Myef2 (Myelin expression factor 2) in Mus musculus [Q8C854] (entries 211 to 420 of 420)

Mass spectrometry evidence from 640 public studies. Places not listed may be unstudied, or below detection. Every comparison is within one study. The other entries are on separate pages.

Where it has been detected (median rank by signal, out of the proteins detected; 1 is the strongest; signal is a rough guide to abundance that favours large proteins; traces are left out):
  sublingual gland | #1900 of 3900 (1 study)
  lineage-negative bone marrow cells | #1900 of 4000 (1 study)
  naive CD8+ T cells | #2100 of 4700 (2 studies, 1900 to 2200)
  Paneth cells (Mus musculus with Salmonella enterica) | #2100 of 4600 (1 study)
  pulmonary artery smooth muscle cells | #1400 of 2200 (1 study)
  Paneth cells | #2100 of 4600 (1 study)
  blood progenitor cells | #2800 of 8300 (1 study)
  Hoxb8-derived macrophages | #2200 of 5100 (2 studies, 2200 to 2300)
  aortic root | #1500 of 2400 (1 study)
  skeletal muscle | #2700 of 7500 (2 studies, 2200 to 3300)
  mast cells | #2600 of 6600 (1 study)
  kidney (Mus musculus with Mouse kidney parvovirus) | #1400 of 2100 (1 study)
  activated T cells | #1500 of 2300 (1 study)
  large intestine | #2700 of 7300 (1 study)
  natural killer cells | #2200 of 4600 (2 studies, 1900 to 2400)
  peripheral nerve | #1800 of 2900 (1 study)
  MII oocytes | #2400 of 5200 (2 studies, 2100 to 2700)
  forearm bone | #2600 of 6400 (1 study)
  pelvis | #2600 of 6100 (1 study)
  heart | #2300 of 4800 (11 studies, middle half 1500 to 3100)
  tendon | #2000 of 3600 (1 study)
  bone marrow | #2900 of 7600 (2 studies)
  femur | #2700 of 6200 (1 study)
  RAW264.7 cells (Mus musculus with Streptococcus suis) | #1800 of 2800 (1 study)
  submandibular gland | #2100 of 3900 (1 study)
  γδT17 cells | #2700 of 6100 (1 study)
  oocytes and preimplantation embryos | #1800 of 2600 (1 study)
  small intestine | #2500 of 5200 (1 study)
  liver | #2700 of 5700 (46 studies, middle half 2300 to 3200)
  bone marrow monocytes | #2300 of 4100 (1 study)
  right atrium | #2600 of 5500 (2 studies, 1800 to 3500)
  subcutaneous adipose tissue | #2800 of 6200 (2 studies, 2400 to 3200)
  marginal zone B cells | #2500 of 4900 (1 study)
  visceral adipose tissue | #2800 of 6300 (2 studies, 2200 to 3400)
  splenic marginal zone B cells | #2500 of 4900 (1 study)
  full-grown oocytes | #2300 of 4200 (1 study)
  epididymal white adipose tissue | #2500 of 4800 (3 studies, 2400 to 3300)
  left atrium | #2600 of 5300 (2 studies, 2000 to 3300)
  colon (Mus musculus with Citrobacter rodentium) | #2500 of 4700 (1 study)
  aorta | #2500 of 4400 (3 studies, 1600 to 2900)
  spleen T cells | #2200 of 3300 (1 study)
  gonadal adipose tissue | #3000 of 6400 (1 study)
  colon epithelial cells | #2900 of 5800 (4 studies, 790 to 3000)
  Hoxb8 progenitor cells | #2700 of 4800 (1 study)
  muscle | #2300 of 3500 (1 study)
  AML cells | #3000 of 5600 (1 study)
  subcutaneous white adipose tissue | #3200 of 6100 (3 studies, 3100 to 4200)
  proximal colon | #3100 of 5900 (1 study)
  forepaw | #2400 of 3500 (1 study)
  ileum | #3200 of 6100 (1 study)
  peritoneal macrophages | #3400 of 6800 (1 study)
  gonadal white adipocytes | #3600 of 7600 (1 study)
  spinal cord macrophages | #3800 of 8400 (1 study)
  Hoxb8-derived neutrophils | #2600 of 3900 (1 study)
  lung neutrophils | #2600 of 3800 (1 study)
  preMegE bone marrow progenitors | #2800 of 4200 (1 study)
  distal colon | #3300 of 6000 (1 study)
  kidney tubules | #3400 of 6100 (2 studies, 3000 to 3800)
  blood myeloid cells | #3400 of 6000 (1 study)
  soleus muscle | #3100 of 4800 (1 study)
  adipose tissue | #3700 of 6500 (1 study)
  activated CD4+ T cells | #3200 of 4800 (1 study)
  calvaria | #3100 of 4600 (1 study)
  paw skin | #3900 of 6900 (2 studies)
  peritoneal mast cells | #3200 of 4700 (1 study)
  brown adipose tissue | #3700 of 6000 (5 studies, 2900 to 4200)
  preosteoclasts | #3600 of 5600 (1 study)
  splenic red pulp macrophages | #3900 of 6400 (1 study)
  mammary xenograft tumor (Homo sapiens with Mus musculus) | #5200 of 8100 (1 study)
  pancreas | #5100 of 7900 (1 study)

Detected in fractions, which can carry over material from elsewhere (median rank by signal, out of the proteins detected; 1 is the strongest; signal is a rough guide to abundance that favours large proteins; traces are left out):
  brain, nucleus | #19 of 3100 (1 study)
  brain, pericentric heterochromatin | #24 of 2800 (1 study)
  brain, RNA-bound proteins (XRNAX) | #20 of 670 (1 study)
  iKras PDAC cells, RNA-bound proteins (OOPS interface) | #42 of 2200 (1 study)
  pluripotent stem cells, chromatin | #86 of 5600 (1 study)
  pachytene/diplotene/diakinesis spermatocytes, chromatin | #71 of 2000 (1 study)
  C2C12 cells, nucleus | #140 of 5800 (1 study)
  forebrain excitatory neurons, nucleus | #110 of 2100 (1 study)
  retina outer nuclear layer, outer nuclear layer | #140 of 3200 (1 study)
  leptotene/zygotene spermatocytes, chromatin | #120 of 1700 (1 study)
  early differentiated embryonic stem cells, chromatin | #200 of 4200 (1 study)
  retina, membranes | #180 of 2600 (2 studies, 130 to 220)
  stem cells, chromatin | #230 of 4300 (1 study)
  epiblast stem cells, chromatin | #230 of 4000 (1 study)
  embryonic stem cells, nucleus | #240 of 4200 (3 studies, 190 to 870)
  liver, nucleus | #200 of 2800 (1 study)
  embryonic stem cells, chromatin | #230 of 3500 (5 studies, 60 to 270)
  testis, 80S ribosomes | #150 of 1400 (1 study)
  Engelbreth-Holm-Swarm sarcoma, extracellular matrix | #180 of 1600 (1 study)
  liver, pericentric heterochromatin | #220 of 2100 (1 study)
  brain, ribosomes | #91 of 340 (1 study)
  cortical neuron soma, soma | #420 of 5800 (1 study)
  hepatic stellate cells, membranes | #440 of 3900 (1 study)
  embryonic stem cells, nuclear extract | #420 of 3200 (2 studies, 400 to 440)
  cerebral cortex, synaptoneurosomes | #750 of 8600 (1 study)
  neocortex, polysomes | #360 of 2000 (1 study)
  spinal cord, insoluble fraction | #550 of 3800 (1 study)
  retina photoreceptor segments, photoreceptor segments | #560 of 3000 (1 study)
  embryonic fibroblasts, chromatin gradient fraction 2 | #460 of 1900 (1 study)
  brain, synaptoneurosomes | #720 of 4300 (1 study)
  small intestinal epithelial cells, membranes | #990 of 6400 (1 study)
  embryonic stem cells, mitotic chromosomes | #700 of 3100 (1 study)
  cortical cultures, culture medium (Mus musculus with Human alphaherpesvirus 1) | #650 of 2600 (1 study)
  iKras PDAC cells, OOPS organic phase | #680 of 2600 (1 study)
  embryonic stem cells, cytosol | #760 of 3300 (1 study)
  cortical cultures, culture medium | #700 of 2500 (1 study)
  lung, nuclear extract | #1500 of 7400 (1 study)
  pancreas, soluble fraction | #1100 of 4000 (1 study)
  small intestinal epithelial cells, cytosol | #1300 of 4900 (1 study)
  bone marrow, membranes | #1800 of 8500 (1 study)
  kidney, nuclear extract | #1700 of 7200 (1 study)
  heart left ventricle, soluble fraction | #1500 of 5500 (1 study)
  hippocampus, cytosol | #1800 of 7800 (1 study)
  brain microvessels, microvascular fragments | #2100 of 9100 (1 study)
  cerebral cortex, cytosol | #2000 of 8200 (1 study)
  liver, nuclear extract | #1900 of 6500 (1 study)
  C2C12 cells, cytoplasm | #1900 of 6900 (1 study)
  hippocampus, synaptosomes | #2300 of 8100 (1 study)

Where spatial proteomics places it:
  nucleus, non-chromatin | E14TG2a cells
  nucleus | liver

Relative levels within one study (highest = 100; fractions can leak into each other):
  blastocyst 100, morula 13
  cerebellum 100, spleen 36, telencephalon 24, liver 21, down to heart 15
  brain 100, kidney 41, liver 17
  blastocyst 100, morula 39, 8-cell embryo 28, late 2-cell embryo 17, down to MII oocytes 11
  brain nucleus 100, brain pericentric heterochromatin 94, liver nucleus 12, liver pericentric heterochromatin 8
  microglia 100, BV-2 cells 40, cultured microglia 16
  brain 100, kidney 35, liver 27
  brain 100, spleen 33, lung 27, liver 22, down to heart 12
  dorsal root ganglion 100, dorsal spinal cord 27, sciatic nerve 11, paw skin 3
  fractions of neural stem cells: nucleus 100, whole 27, cytosol 8
  cerebellum 100, olfactory bulb 67, frontal cortex 51, tectum 49, down to striatum 43
  fractions of 4T1 cells: large extracellular vesicles 100, small extracellular vesicles 73, 2800 g pellet 62, blebbisomes 25

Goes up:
  8-cell embryo vs 4-cell embryo — mouse oocytes and preimplantation embryos — 1.9-fold (n=3)
  TLR9 ligand added vs none, in wild-type B cells stimulated with anti-IgM and anti-CD40 — splenic CD23+ B cells from mice, purified and stimulated in vitro — 2.1-fold (n=4)
  TLR9 ligand added vs none, in Rock1 knockout B cells stimulated with anti-IgM and anti-CD40 — splenic CD23+ B cells from mice, purified and stimulated in vitro — 2-fold (n=4)
  blastocyst vs full-grown oocyte — blastocysts from C57BL/6J female x PWK/PhJ male mice, cultured in vitro from 8-cell embryos vs full-grown oocytes of C57BL/6J female mice — quantified only in Blastocyst (n=2)
  high-fat diet vs normal chow diet — interscapular brown adipose tissue of mice — 1.5-fold (n=4)
  diet-induced obesity (high-fat diet) vs normal chow control — brown adipose tissue of adult male C57BL/6J mice — 1.7-fold (n=6)
  CD3/CD28 activation for 48 h vs non-stimulated, empty vector — primary CD4+ T cells from mice transduced with an empty vector — 1.6-fold (n=4)
  CYLD-deficient vs wild-type, day 3 of reprogramming — mouse embryonic fibroblasts and early iPSC colonies during reprogramming with Yamanaka factors — 1.6-fold (n=3)
  CYLD-deficient vs wild-type, day 4 of reprogramming — mouse embryonic fibroblasts and early iPSC colonies during reprogramming with Yamanaka factors — 1.6-fold (n=3)
  epiblast-like stem cells (72 h) vs 2iL ground state — mouse E14Tg2a embryonic stem cells — 1.8-fold (n=3)
  2iL to serum/LIF for 3 days vs 2iL — mouse E14Tg2a embryonic stem cells — 1.6-fold (n=3)
  2iL to serum/LIF for 7 days vs 2iL — mouse E14Tg2a embryonic stem cells — 1.7-fold (n=3)
  2i + LIF medium vs serum + LIF medium — chromatin purified by SPACE from 46C mouse embryonic stem cells — 1.9-fold (n=2)
  epiblast-like cells (48 h differentiation) vs naive embryonic stem cells, both wild type — epiblast-like cells differentiated for 48 h from mouse J1 embryonic stem cells vs naive mouse J1 embryonic stem cells cultured in 2i/LIF — 1.6-fold (n=3)
  Pam3CSK4 (100 ng/mL, 6 h) vs untreated — immortalized bone-marrow-derived macrophages from mice — 1.6-fold (n=3)
  LPS (24 h) vs untreated, in MARCKS knockout cells — immortalized mouse macrophages with CRISPR MARCKS knockout — 1.6-fold (n=3)
  AML1-ETO-driven vs MLL-AF9-driven leukemia — leukemia stem cell-enriched GFP+Kit+ bone marrow cells from mice transplanted with LSK cells transduced with an oncogene — 2.6-fold (n=4)
  CCl4 vs olive oil control — liver of male C57BL/6 mice — 1.5-fold (n=3)
  4F mini-oocytes (day 21) vs in vivo fully grown oocytes — oocyte-like cells (mini-oocytes) induced in culture from mouse embryonic stem cells vs fully grown oocytes collected from ovaries of mice — 9.3-fold (n=3)
  8F mini-oocytes (day 21) vs in vivo fully grown oocytes — oocyte-like cells (mini-oocytes) induced in culture from mouse embryonic stem cells vs fully grown oocytes collected from ovaries of mice — 5.2-fold (n=3)
  24 h 2D culture of primary hepatocytes vs whole liver — primary hepatocytes isolated from liver of adult male C57BL/6NTac mice and 2D-cultured vs liver of adult male C57BL/6NTac mice — 3.3-fold (n=8)
  voluntary wheel running vs sedentary, female mice at ZT16 — quadriceps muscle of young mice — 1.9-fold (n=3)
  high-fat diet, L-NAME and chronic hypoxia vs standard chow diet — right ventricle of adult mice — 1.7-fold (n=4)
  chronic hypoxia vs standard chow diet (normoxia) — right ventricle of adult mice — 1.7-fold (n=4)

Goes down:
  10 uM H2O2 for 0.5 h vs untreated — mouse 661W photoreceptor-derived cells — 1.4-fold (n=3)
  LPS + IL-4 stimulation vs naive — primary B cells from mouse lymph nodes, activated in culture — 1.8-fold (n=3)
  activated vs naive — primary B cells from mouse lymph nodes — 1.5-fold (n=3)
  Compound 27 Elovl1 inhibitor (7 days) vs vehicle — membrane fraction of bone marrow cells from INR leukemic mice co-cultured with bone marrow endothelial cells — 1.8-fold (n=3)
  leukemia with heterozygous mutant IL7R vs control pro/pre-B cells — sorted CD45-intermediate B220-intermediate IgM-negative pro- and pre-B cell precursors from bone marrow of mice — 1.6-fold (n=3)
  cycloheximide (12 h) vs untreated (12 h) — cultured early preimplantation embryos of mice — 2.5-fold (n=2)
  differentiated enterocyte-like state (Wnt inhibition with IWP-2) vs crypt-like state (Wnt stimulation with CHIR99021) — mini-gut organoids grown from mouse Lgr5+ intestinal stem cells in Matrigel — 2.8-fold (n=3)
  differentiated (Wnt inhibition, IWP-2) vs crypt-like (Wnt stimulation, CHIR99021) — mini-gut organoids grown in Matrigel from mouse Lgr5+ intestinal stem cells — 2.7-fold (n=3)
  4 weeks vs 1 week of age — kidney of C57BL/6J mice — 2.2-fold (n=10)
  monocytic MDSC vs TAM — purified monocytic myeloid-derived suppressor cells differentiated ex vivo from bone marrow of C57BL/6 mice vs ex vivo differentiated bone marrow-derived myeloid cells of C57BL/6 mice cultured in B16F0-MCSF conditioned medium — 18-fold (n=3)
  postnatal day 5 vs day 2 — oocytes isolated from mouse ovaries — 1.8-fold (n=6)
  postnatal day 10 vs day 5 — oocytes isolated from mouse ovaries — 1.8-fold (n=6)
  postnatal day 15 vs day 10 — oocytes isolated from mouse ovaries — 3.1-fold (n=6)
  beta-cell Vps41 knockout vs floxed control — pancreatic islets of female mice — 1.6-fold (n=3)
  14-week-old vs 4-week-old females — paw skin (dermis and epidermis) of C57BL/6J mice — 1.6-fold (n=4)

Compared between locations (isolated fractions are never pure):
  brain capillary fraction vs whole brain lysate — Mus musculus — 1.6-fold lower (n=4)
  cerebellum vs frontal cortex — Mus musculus — 1.8-fold higher (n=8)
  GFP-positive interneurons vs GFP-negative cells, both from sham mice — Mus musculus — 2-fold higher (n=6)
  GFP-positive interneurons vs GFP-negative cells, both sham — Mus musculus — 1.7-fold higher (n=6)
  dentate gyrus granule cells vs CA pyramidal cells — Mus musculus — 2.3-fold higher (n=2)
  dorsal spinal cord vs dorsal root ganglia — Mus musculus — 3.6-fold lower (n=6)
  kidney vs brain — Mus musculus — 2.5-fold lower (n=2)
  kidney vs brain — Mus musculus — 2.9-fold lower (n=2)
  kidney vs liver, ZT7 — Mus musculus nuclear extract — 1.6-fold higher (n=3)
  liver vs brain — Mus musculus — 5.8-fold lower (n=2)
  liver vs brain — Mus musculus — 3.8-fold lower (n=2)
  lung vs liver, ZT10 — Mus musculus nuclear extract — 3-fold higher (n=3)
  nucleus vs whole cell input — mouse neural stem cells — 3.7-fold higher (n=4)
  nucleus vs cytosol — mouse neural stem cells — 12-fold higher (n=4)
  podocytes vs endothelial cells — Mus musculus — 1.9-fold lower (n=5)
  outer nuclear layer vs photoreceptor segments, in control mice — Mus musculus — 5.3-fold higher (n=6)
  telencephalon vs cerebellum — Mus musculus — 3.7-fold lower (n=4)
  thymus vs spleen — Mus musculus — 1.5-fold higher (n=3)

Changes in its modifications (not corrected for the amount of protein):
  S16 phosphorylation (Q8C854): chronic insulin vs untreated, both insulin-stimulated — mouse 3T3-L1 adipocytes differentiated in culture — 4.4-fold lower (n=4)
  S16 phosphorylation (Q8C854): dexamethasone vs untreated, both insulin-stimulated — mouse 3T3-L1 adipocytes differentiated in culture — 2.8-fold lower (n=4)
  S16 phosphorylation (Q8C854): chronic insulin vs untreated, both unstimulated — mouse 3T3-L1 adipocytes differentiated in culture — 4.7-fold lower (n=4)
  S16 phosphorylation (Q8C854): dexamethasone vs untreated, both unstimulated — mouse 3T3-L1 adipocytes differentiated in culture — 2.7-fold lower (n=4)
  S16 phosphorylation (Q8C854): MEK inhibitor vs DMSO — mouse Ba/F3 pro-B cells expressing JAK2 V617F — 1.7-fold higher (n=4)
  S16 phosphorylation (Q8C854): Ybx1 shRNA knockdown vs non-targeting shRNA — mouse Ba/F3 pro-B cells expressing JAK2 V617F — 1.8-fold higher (n=4)
  S16 phosphorylation (Q8C854): quizartinib (24 h) vs untreated — mouse Ba/F3 cells expressing FLT3-ITD with the insertion in the juxtamembrane domain — 2.6-fold higher (n=4)
  S16 phosphorylation (Q8C854): 72 h of epiblast-like cell induction vs untreated — mouse embryonic stem cells (E14TG2a) differentiated towards epiblast-like cells — 9.5-fold higher (n=4)
  S16 phosphorylation (Q8C854): etoposide (0.5 µM, 4 h) vs untreated — mouse embryonic stem cells grown in SILAC medium — 15-fold higher (n=2)
  S16 phosphorylation (UID7625): 1 Gy X-rays vs unirradiated, 0.5 h after irradiation — mouse IB10 embryonic stem cells — 2.5-fold higher (n=6)
  S16 phosphorylation (Q8C854): pilocarpine-induced status epilepticus vs mock treatment, both 4 h after, diazepam given to both — hippocampus of adult male C57BL/6N mice — 1.4-fold higher (n=4)
  S38 phosphorylation (Q8C854): pilocarpine-induced status epilepticus vs mock treatment, both 4 h after, diazepam given to both — hippocampus of adult male C57BL/6N mice — 3.7-fold higher (n=4)
  S38 phosphorylation (Q8C854): pilocarpine-induced status epilepticus vs mock treatment, both 24 h after, diazepam given to both — hippocampus of adult male C57BL/6N mice — 2.6-fold higher (n=4)
  S39 phosphorylation (Q8C854): pilocarpine-induced status epilepticus vs mock treatment, both 4 h after, diazepam given to both — hippocampus of adult male C57BL/6N mice — 4.6-fold higher (n=4)
  S39 phosphorylation (Q8C854): pilocarpine-induced status epilepticus vs mock treatment, both 24 h after, diazepam given to both — hippocampus of adult male C57BL/6N mice — 4.1-fold higher (n=4)
  S422 phosphorylation (Q8C854): EPO vs untreated, wild-type JAK2 — mouse Ba/F3 pro-B cells expressing JAK2 — 1.9-fold higher (n=4)
  S422 phosphorylation (Q8C854): ruxolitinib and EPO vs EPO alone, wild-type JAK2 — mouse Ba/F3 pro-B cells expressing JAK2 — 1.8-fold lower (n=4)
  S474 phosphorylation (Q8C854): high KCl (56 mM, 5 min) vs low KCl (5.6 mM, 5 min) — cultured hippocampal neurons from mouse embryos (DIV21) — 1.8-fold higher (n=4)
  S489 phosphorylation (Q8C854): high KCl (56 mM, 5 min) vs low KCl (5.6 mM, 5 min) — cultured hippocampal neurons from mouse embryos (DIV21) — 1.8-fold higher (n=4)
  S511 phosphorylation (Q8C854): 32 °C vs 37 °C, both in 350 mOsm/l medium — quiescent primary lung fibroblasts from mice, grown to confluence in culture — 1.8-fold lower (n=2)
  T27 phosphorylation (Q8C854): 32 °C vs 37 °C, both in 350 mOsm/l medium — quiescent primary lung fibroblasts from mice, grown to confluence in culture — 2.1-fold lower (n=2)